# Suppressor of glucose, autophagy-associated 1 (Soga1), Rattus norvegicus

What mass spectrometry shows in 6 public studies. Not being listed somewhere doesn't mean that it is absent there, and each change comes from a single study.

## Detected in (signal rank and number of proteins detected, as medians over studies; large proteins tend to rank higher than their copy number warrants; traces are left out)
  NR8383 cells: rank 2100 of 6000 (1 study)
  heart primordium: rank 3800 of 7200 (1 study)
  heart: rank 4500 of 6700 (1 study)
  neurointermediate lobe of pituitary: rank 4900 of 7800 (1 study)
  primitive heart tube: rank 4700 of 7100 (1 study)

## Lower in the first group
  thapsigargin 200 nM (16 h) vs untreated [rat INS-1E insulinoma cells]: 1.8x (n=2)
  thapsigargin 200 nM (24 h) vs untreated [rat INS-1E insulinoma cells]: 1.9x (n=2)
  3 days of differentiation vs undifferentiated myoblasts [membrane-enriched fraction of rat L6 myoblast cell line differentiated into myotubes]: 1.4x (n=3)
  7-day myotubes vs undifferentiated myoblasts [membrane-enriched fraction of rat L6 myoblast cell line differentiated into myotubes]: 1.5x (n=3)